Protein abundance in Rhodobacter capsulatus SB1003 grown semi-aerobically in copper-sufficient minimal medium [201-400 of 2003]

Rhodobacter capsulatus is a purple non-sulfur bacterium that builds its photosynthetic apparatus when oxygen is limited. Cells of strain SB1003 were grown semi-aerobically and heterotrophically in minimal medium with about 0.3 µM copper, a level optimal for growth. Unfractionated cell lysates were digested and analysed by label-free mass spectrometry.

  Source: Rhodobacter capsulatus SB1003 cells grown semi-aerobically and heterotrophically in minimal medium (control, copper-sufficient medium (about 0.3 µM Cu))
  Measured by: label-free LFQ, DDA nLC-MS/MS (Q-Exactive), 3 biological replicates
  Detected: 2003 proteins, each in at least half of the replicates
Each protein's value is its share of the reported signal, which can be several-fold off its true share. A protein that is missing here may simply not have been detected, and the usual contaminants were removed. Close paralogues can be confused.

gene name	description	amount (%)
RCAP_rcc03120	D5AR39_RHOCB ABC transporter, ATP-binding protein	0.12
bchI	Magnesium-chelatase 38 kDa subunit	0.12
guaA1	D5AUG4_RHOCB GMP synthase [glutamine-hydrolyzing]	0.12
leuA	D5AT02_RHOCB 2-isopropylmalate synthase	0.12
ilvH	D5ATJ8_RHOCB Acetolactate synthase, small subunit	0.12
rplX	D5AM06_RHOCB 50S ribosomal protein L24	0.12
RCAP_rcc01379	D5AT18_RHOCB Iron-containing alcohol dehydrogenase	0.12
nuoD	D5ATH6_RHOCB NADH-quinone oxidoreductase subunit D	0.12
valS	D5AMX2_RHOCB Valine--tRNA ligase	0.12
rpsT	D5ATE7_RHOCB 30S ribosomal protein S20	0.12
cysI	D5ATQ0_RHOCB Sulfite reductase (NADPH) hemoprotein, beta subunit	0.12
RCAP_rcc02877	D5APN7_RHOCB Monosacharide ABC transporter, periplasmic monosacharide-binding protein	0.12
dctD	D5AVB4_RHOCB C4-dicarboxylate transport transcriptional regulatory protein DctD	0.11
ccoO	D5ARP5_RHOCB Cytochrome c oxidase, Cbb3-type, subunit II	0.11
rplQ	D5AM22_RHOCB 50S ribosomal protein L17	0.11
livK2	D5ASR4_RHOCB Branched-chain amino acid ABC transporter, periplasmic branched-chain amino acid binding protein LivK-2	0.11
potA1	D5ASA9_RHOCB Polyamine-transporting ATPase	0.11
RCAP_rcc03181	DUF465 domain-containing protein	0.11
ispG	D5AT87_RHOCB 4-hydroxy-3-methylbut-2-en-1-yl diphosphate synthase	0.11
xylA	D5AKD7_RHOCB Xylose isomerase	0.11
rplJ	D5ALY4_RHOCB 50S ribosomal protein L10	0.11
leuC	D5AKK4_RHOCB 3-isopropylmalate dehydratase large subunit	0.11
secB	D5AKF2_RHOCB Protein-export protein SecB	0.11
scoA	D5AQN6_RHOCB Succinyl-CoA:3-ketoacid-CoA transferase, subunit A	0.11
rpsO	D5ALX6_RHOCB 30S ribosomal protein S15	0.11
RCAP_rcc02427	D5ALU6_RHOCB Peptidase, M23 family/LysM domain protein	0.11
rplT	D5AR73_RHOCB 50S ribosomal protein L20	0.11
rplR	D5AM11_RHOCB 50S ribosomal protein L18	0.11
RCAP_rcc01549	Polymer-forming cytoskeletal protein	0.11
fabF1	D5ATY6_RHOCB 3-oxoacyl-[acyl-carrier-protein] synthase 2	0.11
fpr	D5ATP7_RHOCB Ferredoxin--NADP reductase	0.11
pyrH	D5ATT1_RHOCB Uridylate kinase	0.11
yidC	D5AM40_RHOCB Membrane protein insertase YidC	0.11
fba	D5AUD6_RHOCB Fructose-bisphosphate aldolase	0.11
sucB	D5APB8_RHOCB Dihydrolipoyllysine-residue succinyltransferase component of 2-oxoglutarate dehydrogenase complex	0.1
sufC	D5AUI5_RHOCB FeS assembly ATPase SufC	0.1
rplO	D5AM16_RHOCB 50S ribosomal protein L15	0.1
maeB2	D5ASX9_RHOCB Malate dehydrogenase-2 (Oxaloacetate-decarboxylating) (NADP(+))	0.1
nusA	D5ALC2_RHOCB Transcription elongation factor NusA	0.1
gyrB	D5AUZ0_RHOCB DNA gyrase subunit B	0.1
hflC	D5ALR9_RHOCB Protein HflC	0.1
glcB	D5AQ17_RHOCB Malate synthase G	0.1
srmB	D5AQ30_RHOCB ATP-dependent RNA helicase SrmB	0.1
RCAP_rcc00476	DUF1013 domain-containing protein	0.1
RCAP_rcc02750	Tellurite resistance TerB family protein	0.1
fabI1	D5ALL9_RHOCB Enoyl-[acyl-carrier-protein] reductase	0.1
gltX	D5ARM8_RHOCB Glutamate--tRNA ligase	0.1
pepF	D5AP25_RHOCB Oligoendopeptidase F	0.099
flaA	D5ATD8_RHOCB Flagellin protein	0.099
rbsB	D5AUX4_RHOCB Ribose ABC transporter, periplasmic ribose-binding protein	0.099
fabD	D5ATY1_RHOCB Malonyl CoA-acyl carrier protein transacylase	0.099
ihfA	D5AUL8_RHOCB Integration host factor subunit alpha	0.098
purC	D5AVB8_RHOCB Phosphoribosylaminoimidazole-succinocarboxamide synthase	0.098
cysK2	D5APW3_RHOCB Cysteine synthase-2	0.098
hemB	D5AUB4_RHOCB Delta-aminolevulinic acid dehydratase	0.097
rpoD	RNA polymerase sigma factor RpoD	0.097
adk	D5AM18_RHOCB Adenylate kinase	0.097
rplP	D5AM01_RHOCB 50S ribosomal protein L16	0.097
rho	D5AKI8_RHOCB Transcription termination factor Rho	0.097
serC	D5ASS9_RHOCB Phosphoserine transaminase	0.097
trpS	D5AMU5_RHOCB Tryptophan--tRNA ligase	0.096
gcvP	D5ARN1_RHOCB Glycine dehydrogenase (decarboxylating)	0.095
argS	D5AQ32_RHOCB Arginine--tRNA ligase	0.094
RCAP_rcc01546	D5ATK2_RHOCB AMP-dependent synthetase and ligase family protein	0.094
tpiA	D5ATQ4_RHOCB Triosephosphate isomerase	0.093
tpl	D5AMZ2_RHOCB Tyrosine phenol-lyase	0.093
RCAP_rcc00465	D5AMU1_RHOCB Extracellular ligand-binding receptor family protein	0.092
typA	D5AUJ8_RHOCB GTP-binding protein TypA/BipA	0.091
RCAP_rcc00711	D5APA4_RHOCB Universal stress family protein	0.09
RCAP_rcc02685	D5ANC5_RHOCB Glutathione S-transferase family protein	0.09
rpsI	D5AQ42_RHOCB 30S ribosomal protein S9	0.089
pheS	D5AR72_RHOCB Phenylalanine--tRNA ligase alpha subunit	0.089
etfA	D5AL52_RHOCB Electron transfer flavoprotein, alpha subunit	0.089
gatA	D5ANX7_RHOCB Glutamyl-tRNA(Gln) amidotransferase subunit A	0.089
pgm	D5AUE3_RHOCB Phosphoglucomutase	0.089
crtA	Spheroidene monooxygenase	0.088
RCAP_rcc02688	DUF4167 domain-containing protein	0.088
lpdA1	D5APB9_RHOCB Dihydrolipoyl dehydrogenase	0.087
dapA	D5AM74_RHOCB 4-hydroxy-tetrahydrodipicolinate synthase	0.087
RCAP_rcc00884	D5AQ62_RHOCB Probable transcriptional regulatory protein RCAP_rcc00884	0.087
rpmA	D5AL39_RHOCB 50S ribosomal protein L27	0.086
tkt1	D5AUD8_RHOCB Transketolase	0.086
RCAP_rcc01446	D5AT84_RHOCB Peptidase, M20 family	0.086
RCAP_rcc02303	D5AL43_RHOCB PQQ enzyme repeat family protein	0.086
hvrA	D5AKG9_RHOCB Trans-acting regulatory protein HvrA	0.086
ssb1	D5AUB1_RHOCB Single-stranded DNA-binding protein	0.085
nemA	D5ATQ6_RHOCB N-ethylmaleimide reductase	0.085
RCAP_rcc01402	D5AT41_RHOCB ABC transporter, substrate-binding protein	0.085
rpsN	D5AM08_RHOCB 30S ribosomal protein S14	0.085
bchN	Light-independent protochlorophyllide reductase subunit N	0.084
trxA2	D5AS36_RHOCB Thioredoxin-2	0.084
clpB	D5ASN9_RHOCB Chaperone ClpB	0.083
gabD	D5AMN9_RHOCB Succinate-semialdehyde dehydrogenase (NAD(P)(+))	0.083
bchH	Magnesium-chelatase subunit H	0.082
bchZ	Chlorophyllide reductase subunit Z	0.082
katG	D5AU44_RHOCB Catalase-peroxidase	0.081
cobW	D5AV10_RHOCB Cobalamin biosynthesis protein CobW	0.081
RCAP_rcc00538	D5AN14_RHOCB Methylmalonyl-CoA epimerase	0.081
accA	D5AR84_RHOCB Acetyl-coenzyme A carboxylase carboxyl transferase subunit alpha	0.079
RCAP_rcc02764	Uncharacterized protein	0.079
tatA	D5AT96_RHOCB Sec-independent protein translocase protein TatA	0.079
RCAP_rcc02390	D5ALQ9_RHOCB Alkane 1-monooxygenase	0.079
fabG	D5ATY2_RHOCB 3-oxoacyl-[acyl-carrier-protein] reductase	0.078
accC	D5AN42_RHOCB Acetyl-CoA carboxylase, biotin carboxylase	0.078
gyrA	D5AUS0_RHOCB DNA gyrase subunit A	0.077
trpB	D5ARL6_RHOCB Tryptophan synthase beta chain	0.077
rfbA	D5AL82_RHOCB Glucose-1-phosphate thymidylyltransferase	0.077
etfD	D5AMY9_RHOCB Electron transfer flavoprotein-ubiquinone oxidoreductase	0.077
efp	D5ANB1_RHOCB Elongation factor P	0.076
purS	D5AVB7_RHOCB Phosphoribosylformylglycinamidine synthase, PurS component	0.076
RCAP_rcc00133	DUF2076 domain-containing protein	0.076
ctrA	D5ATW9_RHOCB Cell cycle transcriptional regulator CtrA	0.076
ppiD	D5ALM3_RHOCB Peptidyl-prolyl cis-trans isomerase D	0.075
RCAP_rcc02578	D5AMN2_RHOCB Iron(III) ABC transporter, periplasmic iron(III)-compound-binding protein	0.075
RCAP_rcc00548	D5ANF9_RHOCB BolA family protein	0.075
infC	D5ATP6_RHOCB Translation initiation factor IF-3	0.075
proA	D5AQD9_RHOCB Gamma-glutamyl phosphate reductase	0.075
actP3	D5APM1_RHOCB Cation/acetate symporter ActP-2	0.075
RCAP_rcc00415	D5AMP1_RHOCB Oxidoreductase, short-chain dehydrogenase/reductase family	0.075
glgP	D5AUE8_RHOCB Alpha-1,4 glucan phosphorylase	0.074
rpsQ	D5AM04_RHOCB 30S ribosomal protein S17	0.073
aroF	D5AUF6_RHOCB 3-deoxy-7-phosphoheptulonate synthase	0.072
RCAP_rcc03320	NYN domain-containing protein	0.072
gap1	D5AUD7_RHOCB Glyceraldehyde-3-phosphate dehydrogenase	0.072
dat	D5AR80_RHOCB D-amino-acid transaminase	0.071
gpmI	D5AKK0_RHOCB 2,3-bisphosphoglycerate-independent phosphoglycerate mutase	0.071
rpsU	D5AMV6_RHOCB 30S ribosomal protein S21	0.071
RCAP_rcc02022	D5AUX7_RHOCB Polyols ABC transporter, periplasmic polyols-binding protein	0.071
ppk	D5APK3_RHOCB Polyphosphate kinase	0.07
crtE	Geranylgeranyl diphosphate synthase	0.07
potD3	D5AL08_RHOCB Polyamine ABC transporter, periplasmic polyamine-binding protein PotD-3	0.07
RCAP_rcc02662	D5ANA2_RHOCB Class II aldolase/adducin, N-terminal domain / oxidoreductase, short-chain dehydrogenase/reductase family	0.07
RCAP_rcc02710	Mucoidy inhibitor MuiA family protein	0.07
fadD	D5AR59_RHOCB Long-chain-fatty-acid--CoA ligase	0.069
pufX	D5AP88_RHOCB Intrinsic membrane protein PufX	0.069
cheY2	D5AU68_RHOCB Chemotaxis protein CheY-2	0.068
RCAP_rcc02509	D5AMG3_RHOCB Toxic anion resistance protein, TelA family	0.068
ihfB	D5ARL3_RHOCB Integration host factor subunit beta	0.068
phbB	D5AR98_RHOCB Acetoacetyl-CoA reductase	0.068
grpE	D5ASX7_RHOCB Protein GrpE	0.067
RCAP_rcc00547	D5ANF8_RHOCB Glutaredoxin	0.067
nusG	D5ALY1_RHOCB Transcription termination/antitermination protein NusG	0.067
cbbP	D5AUD9_RHOCB Phosphoribulokinase	0.067
bchY	Chlorophyllide reductase 52.5 kDa chain	0.067
aglE	D5AU77_RHOCB Alpha-glucosides ABC transporter, substrate-binding protein	0.066
RCAP_rcc00747	Phasin domain-containing protein	0.066
sufD	D5AUI4_RHOCB FeS assembly protein SufD	0.066
RCAP_rcc02808	Accessory factor UbiK family protein	0.066
rpoZ	D5AS20_RHOCB DNA-directed RNA polymerase subunit omega	0.065
glyS	D5ARU3_RHOCB Glycine--tRNA ligase beta subunit	0.065
hisJ	D5ANZ8_RHOCB Polar amino acid ABC transporter, periplasmic polar amino acid-binding protein HisJ	0.064
nrdJ1	D5ANL1_RHOCB Ribonucleoside-diphosphate reductase NrdJ-1 (Adenosylcobalamin-dependen)	0.064
phbC	D5APD9_RHOCB Poly(3-hydroxyalkanoate) polymerase	0.064
rfbB	D5AL85_RHOCB dTDP-glucose 4,6-dehydratase	0.063
hisC1	D5APY9_RHOCB Histidinol-phosphate aminotransferase	0.063
cspD	D5AR60_RHOCB Cold shock-like protein CspD	0.062
sufB	D5AUI7_RHOCB FeS assembly protein SufB	0.062
ctpA	D5AKJ8_RHOCB C-terminal processing peptidase	0.062
ftsZ	D5AQ04_RHOCB Cell division protein FtsZ	0.062
leuD	D5AKK5_RHOCB 3-isopropylmalate dehydratase small subunit	0.062
tyrS	D5AU17_RHOCB Tyrosine--tRNA ligase	0.062
purQ	D5AVB6_RHOCB Phosphoribosylformylglycinamidine synthase subunit PurQ	0.062
glnB1	D5ATX9_RHOCB Nitrogen regulatory protein P-II-1	0.062
RCAP_rcc01540	D5ATJ6_RHOCB Metallo-beta-lactamase family protein	0.062
cynT	D5ANE7_RHOCB Carbonic anhydrase	0.061
bchC	2-desacetyl-2-hydroxyethyl bacteriochlorophyllide A dehydrogenase	0.061
mcpA3	D5AN51_RHOCB Methyl-accepting chemotaxis protein McpA-3	0.061
tolB	D5ARB5_RHOCB Protein TolB	0.061
RCAP_rcc00052	DUF2125 domain-containing protein	0.061
prs	D5AP47_RHOCB Ribose-phosphate pyrophosphokinase	0.06
argC	N-acetyl-gamma-glutamyl-phosphate reductase	0.06
rpiA	D5ALR5_RHOCB Ribose-5-phosphate isomerase A	0.059
trpE	D5ALM4_RHOCB Anthranilate synthase component I	0.059
cheA2	D5AU71_RHOCB Histidine kinase	0.059
topA	D5AQN5_RHOCB DNA topoisomerase 1	0.058
phaR	D5APE1_RHOCB Polyhydroxyalkanoate synthesis repressor PhaR	0.058
rnd2	D5ATC8_RHOCB Ribonuclease D	0.058
RCAP_rcc01869	D5AUH5_RHOCB Invasion associated locus B family protein	0.058
ispDF	Bifunctional enzyme IspD/IspF	0.057
RCAP_rcc00935	Uncharacterized protein	0.057
RCAP_rcc00219	D5ALC8_RHOCB Peptidylprolyl isomerase	0.057
RCAP_rcc02005	CRISPR-associated endoribonuclease Cas13a	0.057
lysS	D5AN64_RHOCB Lysine--tRNA ligase	0.056
hupB	D5APG1_RHOCB Hydrogenase, large subunit	0.056
soxA	D5ALI3_RHOCB Sarcosine oxidase, alpha subunit	0.056
RCAP_rcc03413	D5ASP6_RHOCB Peroxiredoxin	0.056
pepN	D5AQ18_RHOCB Aminopeptidase N	0.055
RCAP_rcc01955	Uncharacterized protein	0.055
thrC	D5AQN1_RHOCB Threonine synthase	0.055
cysQ	D5AKQ0_RHOCB 3(2),5-bisphosphate nucleotidase	0.055
pyrG	D5APE3_RHOCB CTP synthase	0.055
bchL	Light-independent protochlorophyllide reductase iron-sulfur ATP-binding protein	0.054
lon	D5AN23_RHOCB Lon protease	0.054
RCAP_rcc01919	D5AUM5_RHOCB Membrane protein involved in aromatic hydrocarbon degradation	0.053
pepA3	D5ANE5_RHOCB Leucine aminopeptidase 2, chloroplastic	0.053
galU	D5AKP8_RHOCB UTP--glucose-1-phosphate uridylyltransferase	0.053
hom	D5AQJ6_RHOCB Homoserine dehydrogenase	0.053
serS	D5AT88_RHOCB Serine--tRNA ligase	0.053
ffh	D5AM65_RHOCB Signal recognition particle protein	0.053
ubiE	D5ATE4_RHOCB Ubiquinone/menaquinone biosynthesis C-methyltransferase UbiE	0.053